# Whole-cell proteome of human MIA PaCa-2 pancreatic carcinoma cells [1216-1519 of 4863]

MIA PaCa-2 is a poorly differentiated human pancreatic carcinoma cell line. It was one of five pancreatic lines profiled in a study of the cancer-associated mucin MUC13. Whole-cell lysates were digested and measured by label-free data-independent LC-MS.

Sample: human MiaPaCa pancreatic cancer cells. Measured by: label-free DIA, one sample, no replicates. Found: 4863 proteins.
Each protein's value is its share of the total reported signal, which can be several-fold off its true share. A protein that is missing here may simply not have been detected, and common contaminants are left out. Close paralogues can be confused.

| Rank | Gene | Abundance (ppm) |
| --- | --- | --- |
| 1216 | PITPNB | 96 |
| 1217 | EXOC4 | 96 |
| 1218 | NDUFV1 | 96 |
| 1219 | MLEC | 95 |
| 1220 | BTF3L4 | 95 |
| 1221 | PAFAH1B3 | 95 |
| 1222 | TNKS1BP1 | 95 |
| 1223 | CNN2 | 94 |
| 1224 | RAB1B | 94 |
| 1225 | SMCHD1 | 93 |
| 1226 | FTSJ3 | 93 |
| 1227 | PCYOX1 | 93 |
| 1228 | DCTPP1 | 93 |
| 1229 | GRSF1 | 93 |
| 1230 | POFUT1 | 93 |
| 1231 | SEC63 | 92 |
| 1232 | NIFK | 92 |
| 1233 | DNAAF5 | 92 |
| 1234 | RRP1B | 92 |
| 1235 | RPL37A | 91 |
| 1236 | TXLNA | 91 |
| 1237 | PSMD10 | 91 |
| 1238 | GSTK1 | 91 |
| 1239 | UBTF | 91 |
| 1240 | EIF4E | 91 |
| 1241 | ESYT1 | 91 |
| 1242 | ACSL3 | 91 |
| 1243 | SPTLC1 | 91 |
| 1244 | GNG5 | 91 |
| 1245 | PFDN2 | 90 |
| 1246 | NLN | 90 |
| 1247 | MRPS27 | 90 |
| 1248 | CCAR1 | 90 |
| 1249 | PGM1 | 90 |
| 1250 | ENAH | 90 |
| 1251 | DBNL | 90 |
| 1252 | MRTO4 | 90 |
| 1253 | TOMM34 | 89 |
| 1254 | MYPN | 89 |
| 1255 | AGK | 89 |
| 1256 | SNX5 | 89 |
| 1257 | POLDIP2 | 89 |
| 1258 | TMED9 | 89 |
| 1259 | REEP5 | 89 |
| 1260 | UTP15 | 88 |
| 1261 | GIPC1 | 88 |
| 1262 | USP10 | 88 |
| 1263 | ATP1B3 | 88 |
| 1264 | TRIP12 | 88 |
| 1265 | BLVRA | 88 |
| 1266 | ILK | 88 |
| 1267 | PBK | 88 |
| 1268 | NDUFA4 | 88 |
| 1269 | FLOT2 | 87 |
| 1270 | GDI1 | 87 |
| 1271 | APRT | 87 |
| 1272 | YKT6 | 87 |
| 1273 | ELP1 | 87 |
| 1274 | EEF1E1 | 87 |
| 1275 | CYRIB | 87 |
| 1276 | NOP16 | 87 |
| 1277 | PRPF40A | 87 |
| 1278 | CPSF3 | 86 |
| 1279 | PPP1R12A | 86 |
| 1280 | SAP18 | 86 |
| 1281 | ELMO2 | 85 |
| 1282 | LUC7L3 | 85 |
| 1283 | CCDC47 | 85 |
| 1284 | RRP1 | 85 |
| 1285 | CRK | 85 |
| 1286 | NUP107 | 85 |
| 1287 | BAG2 | 85 |
| 1288 | DIMT1 | 84 |
| 1289 | PTGES2 | 84 |
| 1290 | CXorf38 | 84 |
| 1291 | MARCKSL1 | 84 |
| 1292 | CTSZ | 84 |
| 1293 | TMX1 | 84 |
| 1294 | BCAT2 | 84 |
| 1295 | NSFL1C | 84 |
| 1296 | HERC4 | 84 |
| 1297 | EIF3K | 84 |
| 1298 | PRPF31 | 84 |
| 1299 | CLIP1 | 84 |
| 1300 | TMEM43 | 83 |
| 1301 | CNPY2 | 83 |
| 1302 | SH3GL1 | 83 |
| 1303 | MYDGF | 83 |
| 1304 | IDE | 83 |
| 1305 | SNRPF | 83 |
| 1306 | TTC1 | 83 |
| 1307 | EFHD2 | 83 |
| 1308 | PRPSAP2 | 83 |
| 1309 | NUCB1 | 83 |
| 1310 | RUFY1 | 82 |
| 1311 | HNRNPH2 | 82 |
| 1312 | SH3GLB2 | 82 |
| 1313 | ZFR | 82 |
| 1314 | SRPK1 | 82 |
| 1315 | IMPDH1 | 82 |
| 1316 | COPS6 | 82 |
| 1317 | ZC3H15 | 82 |
| 1318 | AP1B1 | 81 |
| 1319 | BMS1 | 81 |
| 1320 | MRPL12 | 81 |
| 1321 | GSTM3 | 81 |
| 1322 | CD9 | 81 |
| 1323 | SEC61B | 81 |
| 1324 | NFKB2 | 81 |
| 1325 | BAG3 | 81 |
| 1326 | NUP133 | 81 |
| 1327 | RAB32 | 81 |
| 1328 | PPIF | 81 |
| 1329 | UBE2K | 81 |
| 1330 | ESYT2 | 80 |
| 1331 | NAE1 | 80 |
| 1332 | CAB39 | 80 |
| 1333 | TUBA8 | 80 |
| 1334 | ATXN10 | 80 |
| 1335 | MT-ATP6 | 80 |
| 1336 | XPO5 | 80 |
| 1337 | SNX12 | 79 |
| 1338 | EMG1 | 79 |
| 1339 | HSPA14 | 79 |
| 1340 | DIS3 | 79 |
| 1341 | SUPT5H | 79 |
| 1342 | DSP | 79 |
| 1343 | PSMA2 | 79 |
| 1344 | DNAJC2 | 79 |
| 1345 | TMEM109 | 79 |
| 1346 | RRP9 | 79 |
| 1347 | FAM136A | 79 |
| 1348 | RAP1B | 78 |
| 1349 | VPS4B | 78 |
| 1350 | MGST1 | 78 |
| 1351 | PRPF3 | 78 |
| 1352 | USP39 | 78 |
| 1353 | RBM17 | 78 |
| 1354 | TAGLN | 78 |
| 1355 | PPP6R3 | 78 |
| 1356 | EBP | 78 |
| 1357 | TMX3 | 78 |
| 1358 | DHX29 | 78 |
| 1359 | UTP20 | 78 |
| 1360 | IDH3B | 78 |
| 1361 | EIF1B | 78 |
| 1362 | SEC23IP | 77 |
| 1363 | CHERP | 77 |
| 1364 | PLCB3 | 77 |
| 1365 | PWP2 | 77 |
| 1366 | TBL2 | 77 |
| 1367 | RAB6A | 77 |
| 1368 | GNE | 77 |
| 1369 | YTHDF3 | 76 |
| 1370 | SEH1L | 76 |
| 1371 | MPHOSPH10 | 76 |
| 1372 | RPA2 | 76 |
| 1373 | EIF2A | 76 |
| 1374 | PDS5A | 76 |
| 1375 | SMARCA1 | 76 |
| 1376 | VBP1 | 76 |
| 1377 | CD59 | 75 |
| 1378 | COQ5 | 75 |
| 1379 | SYMPK | 75 |
| 1380 | HDGFL2 | 75 |
| 1381 | KIF2A | 75 |
| 1382 | RAC1 | 75 |
| 1383 | ITPA | 75 |
| 1384 | IFIT1 | 75 |
| 1385 | SYAP1 | 75 |
| 1386 | SRPRA | 75 |
| 1387 | NUP85 | 74 |
| 1388 | SUN1 | 74 |
| 1389 | ECI1 | 74 |
| 1390 | TM9SF3 | 74 |
| 1391 | HCCS | 74 |
| 1392 | IPO4 | 74 |
| 1393 | HNRNPLL | 74 |
| 1394 | PBDC1 | 74 |
| 1395 | SPATS2L | 73 |
| 1396 | SWAP70 | 73 |
| 1397 | MOGS | 73 |
| 1398 | AIMP2 | 73 |
| 1399 | PGM3 | 73 |
| 1400 | MRPS9 | 73 |
| 1401 | PTPN1 | 73 |
| 1402 | DCXR | 72 |
| 1403 | STK26 | 72 |
| 1404 | MOB1B | 72 |
| 1405 | PRKAR2A | 72 |
| 1406 | EIF2B1 | 72 |
| 1407 | RAB11FIP1 | 72 |
| 1408 | CRKL | 72 |
| 1409 | NUP214 | 72 |
| 1410 | WDR77 | 71 |
| 1411 | SEPHS1 | 71 |
| 1412 | UQCR10 | 71 |
| 1413 | HSDL2 | 71 |
| 1414 | SLTM | 71 |
| 1415 | PPWD1 | 71 |
| 1416 | CNOT1 | 71 |
| 1417 | PPME1 | 71 |
| 1418 | BAG6 | 70 |
| 1419 | PACSIN2 | 70 |
| 1420 | H2AC21 | 70 |
| 1421 | RPL7L1 | 70 |
| 1422 | PPP1R7 | 70 |
| 1423 | ACSF2 | 70 |
| 1424 | METAP1 | 70 |
| 1425 | ENSA | 70 |
| 1426 | ARF4 | 70 |
| 1427 | NUP54 | 70 |
| 1428 | NIPSNAP2 | 70 |
| 1429 | GNAS | 70 |
| 1430 | ARHGAP1 | 70 |
| 1431 | DHCR7 | 70 |
| 1432 | CPOX | 69 |
| 1433 | HMGN1 | 69 |
| 1434 | RAE1 | 69 |
| 1435 | SCRIB | 69 |
| 1436 | RFC5 | 69 |
| 1437 | GYG1 | 69 |
| 1438 | DNAJC9 | 69 |
| 1439 | AASDHPPT | 69 |
| 1440 | ARF5 | 69 |
| 1441 | PUM1 | 68 |
| 1442 | CD2AP | 68 |
| 1443 | BPNT1 | 68 |
| 1444 | HAT1 | 68 |
| 1445 | RRS1 | 68 |
| 1446 | RBM10 | 68 |
| 1447 | PDLIM1 | 68 |
| 1448 | NCBP2 | 68 |
| 1449 | SPCS2 | 68 |
| 1450 | RPS15 | 68 |
| 1451 | SRSF11 | 68 |
| 1452 | GEMIN4 | 68 |
| 1453 | SART1 | 68 |
| 1454 | CSTF1 | 68 |
| 1455 | CHMP1A | 68 |
| 1456 | POLR2E | 68 |
| 1457 | MRPL19 | 68 |
| 1458 | SAMHD1 | 68 |
| 1459 | MRE11 | 67 |
| 1460 | SNX9 | 67 |
| 1461 | HMOX2 | 67 |
| 1462 | ARL1 | 67 |
| 1463 | CCDC124 | 67 |
| 1464 | UFL1 | 67 |
| 1465 | GALNT2 | 67 |
| 1466 | NUP62 | 67 |
| 1467 | ARL3 | 67 |
| 1468 | SCFD1 | 67 |
| 1469 | STAG2 | 67 |
| 1470 | DPP3 | 67 |
| 1471 | PLRG1 | 67 |
| 1472 | DAD1 | 67 |
| 1473 | WDR75 | 66 |
| 1474 | NCLN | 66 |
| 1475 | ABCD3 | 66 |
| 1476 | CBX1 | 66 |
| 1477 | MRPL3 | 66 |
| 1478 | NDUFS3 | 66 |
| 1479 | HDHD5 | 65 |
| 1480 | KRR1 | 65 |
| 1481 | MRPL37 | 65 |
| 1482 | GGCT | 65 |
| 1483 | CRYBG1 | 65 |
| 1484 | RPF2 | 65 |
| 1485 | IST1 | 65 |
| 1486 | MRPL47 | 65 |
| 1487 | PPAT | 65 |
| 1488 | ARPC5L | 65 |
| 1489 | PPP2R5D | 65 |
| 1490 | IVD | 65 |
| 1491 | SMYD5 | 65 |
| 1492 | NOP14 | 65 |
| 1493 | LAS1L | 65 |
| 1494 | MFN1 | 64 |
| 1495 | DDX41 | 64 |
| 1496 | AP2S1 | 64 |
| 1497 | NUDCD3 | 64 |
| 1498 | LAMP2 | 64 |
| 1499 | SPR | 64 |
| 1500 | CPSF2 | 64 |
| 1501 | NOC3L | 64 |
| 1502 | YBX3 | 63 |
| 1503 | CLPX | 63 |
| 1504 | EDF1 | 63 |
| 1505 | TNS3 | 63 |
| 1506 | FDXR | 63 |
| 1507 | UTP6 | 63 |
| 1508 | PDCD10 | 63 |
| 1509 | RHEB | 63 |
| 1510 | ZC3H14 | 63 |
| 1511 | NDUFA13 | 63 |
| 1512 | CDK11B | 63 |
| 1513 | GORASP2 | 63 |
| 1514 | SLC25A22 | 63 |
| 1515 | VRK1 | 63 |
| 1516 | AKR7A2 | 62 |
| 1517 | RFC2 | 62 |
| 1518 | NSDHL | 62 |
| 1519 | ANPEP | 62 |